# Rattus norvegicus Rpe (Ribulose-phosphate 3-epimerase)

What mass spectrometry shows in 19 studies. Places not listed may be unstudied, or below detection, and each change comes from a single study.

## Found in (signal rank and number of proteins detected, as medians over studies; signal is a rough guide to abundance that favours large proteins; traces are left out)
NR8383 cells: rank 790 of 6000 (1 study)
thymus: rank 1600 of 3800 (1 study)
ovary: rank 1500 of 2400 (1 study)
INS-1E cells: rank 3300 of 10000 (1 study)
hippocampus: rank 3100 of 8500 (2 studies, 3000 to 3300)
liver: rank 2400 of 4300 (4 studies, 2100 to 3300)
kidney: rank 3300 of 7600 (2 studies, 2400 to 4100)
oligodendrocyte precursor cells: rank 2400 of 3400 (1 study)
spinal cord: rank 3500 of 7100 (1 study)
cortical neurons: rank 2800 of 4700 (1 study)
submandibular gland: rank 2900 of 4700 (1 study)
bone marrow mesenchymal stromal cells: rank 4300 of 7300 (1 study)
neurointermediate lobe of pituitary: rank 4900 of 7400 (2 studies, 4700 to 5100)

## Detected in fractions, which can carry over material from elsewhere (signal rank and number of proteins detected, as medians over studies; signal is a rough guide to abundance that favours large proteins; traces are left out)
INS-1E cells, cytoplasm: rank 1200 of 6800 (1 study)

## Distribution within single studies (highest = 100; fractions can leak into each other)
fractions of INS-1E cells: cytoplasm 100, whole 21, nucleus 10, membranes 4

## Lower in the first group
bile acid diet (1% w/w, 10 days) vs control diet [colonic epithelial cells isolated from male Wistar Munich rats]: 1.8x (n=5)

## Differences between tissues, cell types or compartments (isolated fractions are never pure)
cytoplasm vs total lysate [Rattus norvegicus INS-1E cells]: 3.1x higher (n=3)
membrane fraction vs total lysate [Rattus norvegicus INS-1E cells]: 5.4x lower (n=3)
nucleus vs total lysate [Rattus norvegicus INS-1E cells]: 2x lower (n=3)